# Streptomyces coelicolor SCO3007 (Uncharacterized protein)

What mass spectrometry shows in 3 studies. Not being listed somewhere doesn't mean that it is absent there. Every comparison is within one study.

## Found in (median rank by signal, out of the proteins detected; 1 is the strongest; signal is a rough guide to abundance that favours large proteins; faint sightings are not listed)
• cultured cells  #900 of 1800 (1 study)

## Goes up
• strain 2H1A vs wild type, in Streptomyces coelicolor colonies grown on SFM agar: 3.7x (n=3)

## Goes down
• wblC deletion vs wild type, both treated with tetracycline, in 70S ribosome fractions from Streptomyces coelicolor A3(2) wblC deletion mutant cells vs 70S ribosome fractions from wild-type Streptomyces coelicolor A3(2) cells: 2x (n=4)